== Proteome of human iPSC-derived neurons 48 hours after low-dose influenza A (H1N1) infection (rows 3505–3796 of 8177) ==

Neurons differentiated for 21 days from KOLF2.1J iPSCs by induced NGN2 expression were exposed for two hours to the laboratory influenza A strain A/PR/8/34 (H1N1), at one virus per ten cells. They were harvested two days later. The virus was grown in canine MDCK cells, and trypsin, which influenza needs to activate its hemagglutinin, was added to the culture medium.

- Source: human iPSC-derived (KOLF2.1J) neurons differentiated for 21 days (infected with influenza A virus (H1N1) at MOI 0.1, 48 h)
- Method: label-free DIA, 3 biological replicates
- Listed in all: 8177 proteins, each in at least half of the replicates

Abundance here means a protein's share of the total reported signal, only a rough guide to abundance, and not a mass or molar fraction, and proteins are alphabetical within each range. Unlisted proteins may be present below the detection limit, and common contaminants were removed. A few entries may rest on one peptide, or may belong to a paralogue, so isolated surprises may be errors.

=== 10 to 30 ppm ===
{"Gene": "AAAS", "Protein": "Aladin"}
{"Gene": "ABCB10", "Protein": "ATP-binding cassette sub-family B member 10, mitochondrial"}
{"Gene": "ABRAXAS2", "Protein": "BRISC complex subunit Abraxas 2"}
{"Gene": "ACAP3", "Protein": "Arf-GAP with coiled-coil, ANK repeat and PH domain-containing protein 3"}
{"Gene": "ADAM23", "Protein": "Disintegrin and metalloproteinase domain-containing protein 23"}
{"Gene": "ALDH16A1", "Protein": "Aldehyde dehydrogenase family 16 member A1"}
{"Gene": "ANAPC4", "Protein": "Anaphase-promoting complex subunit 4"}
{"Gene": "ANAPC7", "Protein": "Anaphase-promoting complex subunit 7"}
{"Gene": "ANKRD44/ANKRD28", "Protein": "Serine/threonine-protein phosphatase 6 regulatory ankyrin repeat subunit B"}
{"Gene": "ANKZF1", "Protein": "tRNA endonuclease ANKZF1"}
{"Gene": "APLP1", "Protein": "Amyloid beta precursor like protein 1"}
{"Gene": "ARFGEF2", "Protein": "Brefeldin A-inhibited guanine nucleotide-exchange protein 2"}
{"Gene": "ARHGAP32", "Protein": "Rho GTPase-activating protein 32"}
{"Gene": "ARHGEF10L", "Protein": "Rho guanine nucleotide exchange factor 10-like protein"}
{"Gene": "ARIH1", "Protein": "E3 ubiquitin-protein ligase ARIH1"}
{"Gene": "ARL10", "Protein": "ADP-ribosylation factor-like protein 10"}
{"Gene": "ARPIN", "Protein": "Arpin"}
{"Gene": "AS3MT", "Protein": "Arsenite methyltransferase"}
{"Gene": "ASH2L", "Protein": "Set1/Ash2 histone methyltransferase complex subunit ASH2"}
{"Gene": "ASL", "Protein": "Argininosuccinate lyase"}
{"Gene": "ASTN1", "Protein": "Astrotactin-1"}
{"Gene": "ATP4A", "Protein": "Potassium-transporting ATPase alpha chain 1"}
{"Gene": "B4GALNT1", "Protein": "Beta-1,4 N-acetylgalactosaminyltransferase 1"}
{"Gene": "BACE1", "Protein": "Beta-secretase 1"}
{"Gene": "BCAS3", "Protein": "BCAS3 microtubule associated cell migration factor"}
{"Gene": "BDH2", "Protein": "Dehydrogenase/reductase SDR family member 6"}
{"Gene": "BDNF", "Protein": "Neurotrophic factor BDNF precursor form"}
{"Gene": "BNIP1", "Protein": "Vesicle transport protein SEC20"}
{"Gene": "BRD3", "Protein": "Bromodomain-containing protein 3"}
{"Gene": "BRD4", "Protein": "Bromodomain-containing protein 4"}
{"Gene": "BROX", "Protein": "BRO1 domain-containing protein BROX"}
{"Gene": "CACNA1B", "Protein": "Voltage-dependent N-type calcium channel subunit alpha-1B"}
{"Gene": "CAPN7", "Protein": "Calpain-7"}
{"Gene": "CCDC127", "Protein": "Coiled-coil domain-containing protein 127"}
{"Gene": "CCDC93", "Protein": "Coiled-coil domain-containing protein 93"}
{"Gene": "CCS", "Protein": "Copper chaperone for superoxide dismutase"}
{"Gene": "CDC73", "Protein": "Parafibromin"}
{"Gene": "CDK16", "Protein": "Cyclin-dependent kinase 16"}
{"Gene": "CDK9", "Protein": "Cyclin-dependent kinase 9"}
{"Gene": "CDKN2AIP", "Protein": "CDKN2A-interacting protein"}
{"Gene": "CELF2", "Protein": "CUGBP Elav-like family member 2"}
{"Gene": "CELF5", "Protein": "CUGBP Elav-like family member 5"}
{"Gene": "CETN2", "Protein": "Centrin-2"}
{"Gene": "CHGA", "Protein": "Chromogranin-A"}
{"Gene": "CHRNB2", "Protein": "Neuronal acetylcholine receptor subunit beta-2"}
{"Gene": "CLIP1", "Protein": "CAP-Gly domain-containing linker protein 1"}
{"Gene": "CLSTN3", "Protein": "Calsyntenin-3"}
{"Gene": "CLTB", "Protein": "Clathrin light chain B"}
{"Gene": "CNOT10", "Protein": "CCR4-NOT transcription complex subunit 10"}
{"Gene": "CNOT2", "Protein": "CCR4-NOT transcription complex subunit 2"}
{"Gene": "COA3", "Protein": "Cytochrome c oxidase assembly factor 3 homolog, mitochondrial"}
{"Gene": "COMMD2", "Protein": "COMM domain-containing protein 2"}
{"Gene": "COMMD4", "Protein": "COMM domain-containing protein 4"}
{"Gene": "COMMD5", "Protein": "COMM domain-containing protein 5"}
{"Gene": "CPLX2", "Protein": "Complexin-2"}
{"Gene": "CREG1", "Protein": "Protein CREG1"}
{"Gene": "CTDNEP1", "Protein": "CTD nuclear envelope phosphatase 1"}
{"Gene": "CTR9", "Protein": "RNA polymerase-associated protein CTR9 homolog"}
{"Gene": "CWC27", "Protein": "Spliceosome-associated protein CWC27 homolog"}
{"Gene": "D2HGDH", "Protein": "D-2-hydroxyglutarate dehydrogenase, mitochondrial"}
{"Gene": "DDX20", "Protein": "Probable ATP-dependent RNA helicase DDX20"}
{"Gene": "EBF3/EBF4/EBF1", "Protein": "Transcription factor COE3"}
{"Gene": "ECEL1", "Protein": "Endothelin-converting enzyme-like 1"}
{"Gene": "ECSIT", "Protein": "Evolutionarily conserved signaling intermediate in Toll pathway, mitochondrial"}
{"Gene": "EGLN1", "Protein": "Egl nine homolog 1"}
{"Gene": "EIF1AY", "Protein": "Eukaryotic translation initiation factor 1A, Y-chromosomal"}
{"Gene": "EMC8", "Protein": "ER membrane protein complex subunit 8"}
{"Gene": "ENY2", "Protein": "Transcription and mRNA export factor ENY2"}
{"Gene": "ETFDH", "Protein": "Electron transfer flavoprotein-ubiquinone oxidoreductase, mitochondrial"}
{"Gene": "EXOSC10", "Protein": "Exosome complex component 10"}
{"Gene": "FAM50A", "Protein": "Protein FAM50A"}
{"Gene": "FAM98A", "Protein": "Protein FAM98A"}
{"Gene": "FAT3", "Protein": "Protocadherin Fat 3"}
{"Gene": "FBXO30", "Protein": "F-box only protein 30"}
{"Gene": "FER/FES", "Protein": "Tyrosine-protein kinase Fer"}
{"Gene": "FKBP5", "Protein": "Peptidyl-prolyl cis-trans isomerase FKBP5"}
{"Gene": "FKBP7", "Protein": "Peptidyl-prolyl cis-trans isomerase FKBP7"}
{"Gene": "FMN2", "Protein": "Formin-2"}
{"Gene": "FOCAD", "Protein": "Focadhesin"}
{"Gene": "FRMD3", "Protein": "FERM domain-containing protein 3"}
{"Gene": "FRMD4A", "Protein": "FERM domain-containing protein 4A"}
{"Gene": "FUNDC2", "Protein": "FUN14 domain-containing protein 2"}
{"Gene": "GALC", "Protein": "Galactocerebrosidase"}
{"Gene": "GALNS", "Protein": "N-acetylgalactosamine-6-sulfatase"}
{"Gene": "GALNT16", "Protein": "Polypeptide N-acetylgalactosaminyltransferase 16"}
{"Gene": "GATM", "Protein": "Glycine amidinotransferase, mitochondrial"}
{"Gene": "GBF1", "Protein": "Golgi-specific brefeldin A-resistance guanine nucleotide exchange factor 1"}
{"Gene": "GCA", "Protein": "Grancalcin"}
{"Gene": "GEMIN4", "Protein": "Gem-associated protein 4"}
{"Gene": "GK/GK3", "Protein": "Glycerol kinase"}
{"Gene": "GLCCI1", "Protein": "Glucocorticoid-induced transcript 1 protein"}
{"Gene": "GM2A", "Protein": "Ganglioside GM2 activator"}
{"Gene": "GNAL", "Protein": "Guanine nucleotide-binding protein G(olf) subunit alpha"}
{"Gene": "GOPC", "Protein": "Golgi-associated PDZ and coiled-coil motif-containing protein"}
{"Gene": "GPM6B", "Protein": "Neuronal membrane glycoprotein M6-b"}
{"Gene": "GPR89A/GPR89B", "Protein": "Golgi pH regulator A"}
{"Gene": "GRAMD1A", "Protein": "Protein Aster-A"}
{"Gene": "GTF3C5", "Protein": "General transcription factor 3C polypeptide 5"}
{"Gene": "HAX1", "Protein": "HCLS1-associated protein X-1"}
{"Gene": "HEATR1", "Protein": "HEAT repeat-containing protein 1"}
{"Gene": "HEBP2", "Protein": "Heme-binding protein 2"}
{"Gene": "HECTD1", "Protein": "E3 ubiquitin-protein ligase HECTD1"}
{"Gene": "HECW2", "Protein": "E3 ubiquitin-protein ligase HECW2"}
{"Gene": "HEXB", "Protein": "Beta-hexosaminidase subunit beta"}
{"Gene": "HPF1", "Protein": "Histone PARylation factor 1"}
{"Gene": "HS1BP3", "Protein": "HCLS1-binding protein 3"}
{"Gene": "IDS", "Protein": "Iduronate 2-sulfatase"}
{"Gene": "IPO13", "Protein": "Importin-13"}
{"Gene": "ISCA1", "Protein": "Iron-sulfur cluster assembly 1 homolog, mitochondrial"}
{"Gene": "ITGA3", "Protein": "Integrin alpha-3"}
{"Gene": "JAKMIP2", "Protein": "Janus kinase and microtubule-interacting protein 2"}
{"Gene": "KCNA3/KCNA5/KCNA2/…", "Protein": "Potassium voltage-gated channel subfamily A member 3"}
{"Gene": "KLHL22", "Protein": "Kelch-like protein 22"}
{"Gene": "KYAT1", "Protein": "Kynurenine--oxoglutarate transaminase 1"}
{"Gene": "LACTB", "Protein": "Serine beta-lactamase-like protein LACTB, mitochondrial"}
{"Gene": "LETMD1", "Protein": "LETM1 domain-containing protein 1"}
{"Gene": "LIMK1", "Protein": "LIM domain kinase 1"}
{"Gene": "LMF1", "Protein": "Lipase maturation factor 1"}
{"Gene": "LMTK3", "Protein": "Serine/threonine-protein kinase LMTK3"}
{"Gene": "LNPEP", "Protein": "Leucyl-cystinyl aminopeptidase"}
{"Gene": "LRCH1", "Protein": "Leucine-rich repeat and calponin homology domain-containing protein 1"}
{"Gene": "LRRC20", "Protein": "Leucine-rich repeat-containing protein 20"}
{"Gene": "LZIC", "Protein": "Protein LZIC"}
{"Gene": "MAGED4", "Protein": "Melanoma-associated antigen D4"}
{"Gene": "MAP3K12", "Protein": "Mitogen-activated protein kinase kinase kinase 12"}
{"Gene": "MAP7D2", "Protein": "MAP7 domain-containing protein 2"}
{"Gene": "MAPK9", "Protein": "Mitogen-activated protein kinase 9"}
{"Gene": "MAPKAPK5", "Protein": "MAP kinase-activated protein kinase 5"}
{"Gene": "MARS2", "Protein": "Methionine--tRNA ligase, mitochondrial"}
{"Gene": "MDN1", "Protein": "Midasin"}
{"Gene": "METTL26", "Protein": "Methyltransferase-like 26"}
{"Gene": "METTL3", "Protein": "N(6)-adenosine-methyltransferase catalytic subunit METTL3"}
{"Gene": "MFF", "Protein": "Mitochondrial fission factor"}
{"Gene": "MFN1", "Protein": "Mitofusin-1"}
{"Gene": "MLLT11", "Protein": "Protein AF1q"}
{"Gene": "MMP15", "Protein": "Matrix metalloproteinase-15"}
{"Gene": "MOCS3", "Protein": "Adenylyltransferase and sulfurtransferase MOCS3"}
{"Gene": "MOSPD2", "Protein": "Motile sperm domain-containing protein 2"}
{"Gene": "MPC1", "Protein": "Mitochondrial pyruvate carrier 1"}
{"Gene": "MPP1", "Protein": "55 kDa erythrocyte membrane protein"}
{"Gene": "MPPED2", "Protein": "Metallophosphoesterase MPPED2"}
{"Gene": "MRPL10", "Protein": "Large ribosomal subunit protein uL10m"}
{"Gene": "MRPS21", "Protein": "Small ribosomal subunit protein bS21m"}
{"Gene": "MRPS26", "Protein": "Small ribosomal subunit protein mS26"}
{"Gene": "MRS2", "Protein": "Magnesium transporter MRS2 homolog, mitochondrial"}
{"Gene": "MTMR6", "Protein": "Phosphatidylinositol-3,5-bisphosphate 3-phosphatase MTMR6"}
{"Gene": "MTR", "Protein": "Methionine synthase"}
{"Gene": "NCAN", "Protein": "Neurocan core protein"}
{"Gene": "NCBP3", "Protein": "Nuclear cap-binding protein subunit 3"}
{"Gene": "NCS1", "Protein": "Neuronal calcium sensor 1"}
{"Gene": "NDN", "Protein": "Necdin"}
{"Gene": "NEK1", "Protein": "Serine/threonine-protein kinase Nek1"}
{"Gene": "NELFA", "Protein": "Negative elongation factor A"}
{"Gene": "NELFB", "Protein": "Negative elongation factor B"}
{"Gene": "NELFE", "Protein": "Negative elongation factor E"}
{"Gene": "NFS1", "Protein": "Cysteine desulfurase"}
{"Gene": "NHEJ1", "Protein": "Non-homologous end-joining factor 1"}
{"Gene": "NIBAN2", "Protein": "Protein Niban 2"}
{"Gene": "NIPA1", "Protein": "Magnesium transporter NIPA1"}
{"Gene": "NKIRAS1", "Protein": "NF-kappa-B inhibitor-interacting Ras-like protein 1"}
{"Gene": "NME2P1", "Protein": "Putative nucleoside diphosphate kinase"}
{"Gene": "NR2F6", "Protein": "Nuclear receptor subfamily 2 group F member 6"}
{"Gene": "NUBPL", "Protein": "Iron-sulfur cluster transfer protein NUBPL"}
{"Gene": "NUP188", "Protein": "Nucleoporin NUP188"}
{"Gene": "NUP50", "Protein": "Nuclear pore complex protein Nup50"}
{"Gene": "ODR4", "Protein": "Protein odr-4 homolog"}
{"Gene": "OS9", "Protein": "Protein OS-9"}
{"Gene": "OSBPL2", "Protein": "Oxysterol-binding protein-related protein 2"}
{"Gene": "OSBPL5", "Protein": "Oxysterol-binding protein-related protein 5"}
{"Gene": "PAAF1", "Protein": "Proteasomal ATPase-associated factor 1"}
{"Gene": "PAF1", "Protein": "RNA polymerase II-associated factor 1 homolog"}
{"Gene": "PAPOLA", "Protein": "Poly(A) polymerase alpha"}
{"Gene": "PBRM1", "Protein": "Protein polybromo-1"}
{"Gene": "PCLO", "Protein": "Protein piccolo"}
{"Gene": "PDCL3", "Protein": "Phosducin-like protein 3"}
{"Gene": "PEF1", "Protein": "Peflin"}
{"Gene": "PFDN6", "Protein": "Prefoldin subunit 6"}
{"Gene": "PGBD5", "Protein": "PiggyBac transposable element-derived protein 5"}
{"Gene": "PIK3C3", "Protein": "Phosphatidylinositol 3-kinase catalytic subunit type 3"}
{"Gene": "PMM1", "Protein": "Phosphomannomutase 1"}
{"Gene": "PNPLA4", "Protein": "Patatin-like phospholipase domain-containing protein 4"}
{"Gene": "PODXL2", "Protein": "Podocalyxin-like protein 2"}
{"Gene": "POU3F2", "Protein": "POU domain, class 3, transcription factor 2"}
{"Gene": "PPFIA1", "Protein": "Liprin-alpha-1"}
{"Gene": "PPP1R10", "Protein": "Serine/threonine-protein phosphatase 1 regulatory subunit 10"}
{"Gene": "PPP1R3F", "Protein": "Protein phosphatase 1 regulatory subunit 3F"}
{"Gene": "PRKAB2/PRKAB1", "Protein": "5'-AMP-activated protein kinase subunit beta-2"}
{"Gene": "PRKD3/PRKD2", "Protein": "Serine/threonine-protein kinase D3"}
{"Gene": "PRKY/PRKX", "Protein": "Putative serine/threonine-protein kinase PRKY"}
{"Gene": "PRRC2B", "Protein": "Protein PRRC2B"}
{"Gene": "PTGR3", "Protein": "Prostaglandin reductase 3"}
{"Gene": "PUM3", "Protein": "Pumilio homolog 3"}
{"Gene": "PUS1", "Protein": "Pseudouridylate synthase 1 homolog"}
{"Gene": "QRICH1", "Protein": "Transcriptional regulator QRICH1"}
{"Gene": "RAD50", "Protein": "DNA repair protein RAD50"}
{"Gene": "RAPGEF2", "Protein": "Rap guanine nucleotide exchange factor 2"}
{"Gene": "RB1CC1", "Protein": "RB1-inducible coiled-coil protein 1"}
{"Gene": "RBBP5", "Protein": "Retinoblastoma-binding protein 5"}
{"Gene": "RBM6", "Protein": "RNA-binding protein 6"}
{"Gene": "RBSN", "Protein": "Rabenosyn-5"}
{"Gene": "RNF157/MGRN1", "Protein": "E3 ubiquitin ligase RNF157"}
{"Gene": "RNF170", "Protein": "E3 ubiquitin-protein ligase RNF170"}
{"Gene": "RNF2", "Protein": "E3 ubiquitin-protein ligase RING2"}
{"Gene": "RPS4Y1", "Protein": "Small ribosomal subunit protein eS4, Y isoform 1"}
{"Gene": "RRP1B", "Protein": "Ribosomal RNA processing protein 1 homolog B"}
{"Gene": "RRS1", "Protein": "Ribosome biogenesis regulatory protein homolog"}
{"Gene": "RTN4RL2", "Protein": "Reticulon-4 receptor-like 2"}
{"Gene": "SAP30BP", "Protein": "SAP30-binding protein"}
{"Gene": "SAXO2", "Protein": "Stabilizer of axonemal microtubules 2"}
{"Gene": "SCLY", "Protein": "Selenocysteine lyase"}
{"Gene": "SCN1A", "Protein": "Sodium channel protein type 1 subunit alpha"}
{"Gene": "SDK2", "Protein": "Protein sidekick-2"}
{"Gene": "SEC16A", "Protein": "Protein transport protein Sec16A"}
{"Gene": "SELENOI", "Protein": "Ethanolaminephosphotransferase 1"}
{"Gene": "SEMA3D", "Protein": "Semaphorin-3D"}
{"Gene": "SERPINB1", "Protein": "Leukocyte elastase inhibitor"}
{"Gene": "SIRT3", "Protein": "NAD-dependent protein deacetylase sirtuin-3, mitochondrial"}
{"Gene": "SLC12A7", "Protein": "Solute carrier family 12 member 7"}
{"Gene": "SLC16A1", "Protein": "Monocarboxylate transporter 1"}
{"Gene": "SLC1A1", "Protein": "Excitatory amino acid transporter 3"}
{"Gene": "SLC25A10", "Protein": "Mitochondrial dicarboxylate carrier"}
{"Gene": "SLC30A1", "Protein": "Proton-coupled zinc antiporter SLC30A1"}
{"Gene": "SLC35B4", "Protein": "Nucleotide sugar transporter SLC35B4"}
{"Gene": "SLIT1", "Protein": "Slit homolog 1 protein"}
{"Gene": "SMARCD3", "Protein": "SWI/SNF-related matrix-associated actin-dependent regulator of chromatin subfamily D member 3"}
{"Gene": "SMPD4", "Protein": "Sphingomyelin phosphodiesterase 4"}
{"Gene": "SNX24/SNX22", "Protein": "Sorting nexin-24"}
{"Gene": "SPG21", "Protein": "Maspardin"}
{"Gene": "SPRYD7", "Protein": "SPRY domain-containing protein 7"}
{"Gene": "SRPK1", "Protein": "SRSF protein kinase 1"}
{"Gene": "SRRM1", "Protein": "Serine/arginine repetitive matrix protein 1"}
{"Gene": "STARD3NL", "Protein": "STARD3 N-terminal-like protein"}
{"Gene": "STAT3", "Protein": "Signal transducer and activator of transcription 3"}
{"Gene": "STMN4", "Protein": "Stathmin-4"}
{"Gene": "SUMF2", "Protein": "Inactive C-alpha-formylglycine-generating enzyme 2"}
{"Gene": "SUPT4H1", "Protein": "Transcription elongation factor SPT4"}
{"Gene": "SUPT6H", "Protein": "Transcription elongation factor SPT6"}
{"Gene": "SYNRG", "Protein": "Synergin gamma"}
{"Gene": "SYVN1", "Protein": "E3 ubiquitin-protein ligase synoviolin"}
{"Gene": "TAGLN2", "Protein": "Transgelin-2"}
{"Gene": "TAMM41", "Protein": "Phosphatidate cytidylyltransferase, mitochondrial"}
{"Gene": "TBC1D10A", "Protein": "TBC1 domain family member 10A"}
{"Gene": "TBC1D4", "Protein": "TBC1 domain family member 4"}
{"Gene": "TBC1D7", "Protein": "TBC1 domain family member 7"}
{"Gene": "TBL2", "Protein": "Transducin beta-like protein 2"}
{"Gene": "TCEAL5/TCEAL3", "Protein": "Transcription elongation factor A protein-like 5"}
{"Gene": "TELO2", "Protein": "Telomere length regulation protein TEL2 homolog"}
{"Gene": "TIMM17B", "Protein": "Mitochondrial import inner membrane translocase subunit Tim17-B"}
{"Gene": "TIMM22", "Protein": "Mitochondrial import inner membrane translocase subunit Tim22"}
{"Gene": "TIMP2", "Protein": "Metalloproteinase inhibitor 2"}
{"Gene": "TMED1", "Protein": "Transmembrane emp24 domain-containing protein 1"}
{"Gene": "TMEM127", "Protein": "Transmembrane protein 127"}
{"Gene": "TMEM201", "Protein": "Transmembrane protein 201"}
{"Gene": "TMTC4", "Protein": "Protein O-mannosyl-transferase TMTC4"}
{"Gene": "TOMM34", "Protein": "Mitochondrial import receptor subunit TOM34"}
{"Gene": "TP53RK", "Protein": "EKC/KEOPS complex subunit TP53RK"}
{"Gene": "TRAPPC10", "Protein": "Trafficking protein particle complex subunit 10"}
{"Gene": "TRAPPC11", "Protein": "Trafficking protein particle complex subunit 11"}
{"Gene": "TRAPPC12", "Protein": "Trafficking protein particle complex subunit 12"}
{"Gene": "TRAPPC14", "Protein": "Trafficking protein particle complex subunit 14"}
{"Gene": "TRIM32", "Protein": "E3 ubiquitin-protein ligase TRIM32"}
{"Gene": "TRPV2", "Protein": "Transient receptor potential cation channel subfamily V member 2"}
{"Gene": "TRUB1", "Protein": "Pseudouridylate synthase TRUB1"}
{"Gene": "TSC1", "Protein": "Hamartin"}
{"Gene": "TSNAX", "Protein": "Translin-associated protein X"}
{"Gene": "UFSP2", "Protein": "Ufm1-specific protease 2"}
{"Gene": "UNC119", "Protein": "Protein unc-119 homolog A"}
{"Gene": "UNG", "Protein": "Uracil-DNA glycosylase"}
{"Gene": "UPF3B", "Protein": "Regulator of nonsense transcripts 3B"}
{"Gene": "USP4", "Protein": "Ubiquitin carboxyl-terminal hydrolase 4"}
{"Gene": "USP8", "Protein": "Ubiquitin carboxyl-terminal hydrolase 8"}
{"Gene": "VAV2", "Protein": "Guanine nucleotide exchange factor VAV2"}
{"Gene": "VEZT", "Protein": "Vezatin"}
{"Gene": "VPS41", "Protein": "Vacuolar protein sorting-associated protein 41 homolog"}
{"Gene": "VTI1A", "Protein": "Vesicle transport through interaction with t-SNAREs homolog 1A"}
{"Gene": "WASH2P/WASH3P/WASHC1", "Protein": "WAS protein family homolog 2"}
{"Gene": "WASH6P/WASH4P/WASH2P/…", "Protein": "WAS protein family homolog 6"}
{"Gene": "WDR11", "Protein": "WD repeat-containing protein 11"}
{"Gene": "WDR6", "Protein": "tRNA (34-2'-O)-methyltransferase regulator WDR6"}
{"Gene": "WNK1", "Protein": "Serine/threonine-protein kinase WNK1"}
{"Gene": "XAB2", "Protein": "Pre-mRNA-splicing factor SYF1"}
{"Gene": "XKR4", "Protein": "XK-related protein 4"}
{"Gene": "YBEY", "Protein": "Endoribonuclease YbeY"}
{"Gene": "YIPF4", "Protein": "Protein YIPF4"}
{"Gene": "ZFAND1", "Protein": "AN1-type zinc finger protein 1"}
{"Gene": "ZFPL1", "Protein": "Zinc finger protein-like 1"}
{"Gene": "ZMIZ1", "Protein": "Zinc finger MIZ domain-containing protein 1"}
{"Gene": "ZMYM2", "Protein": "Zinc finger MYM-type protein 2"}
{"Gene": "ZMYM3", "Protein": "Zinc finger MYM-type protein 3"}
{"Gene": "ZMYND8", "Protein": "MYND-type zinc finger-containing chromatin reader ZMYND8"}
{"Gene": "ZNF706", "Protein": "Zinc finger protein 706"}
{"Gene": "ZYX", "Protein": "Zyxin"}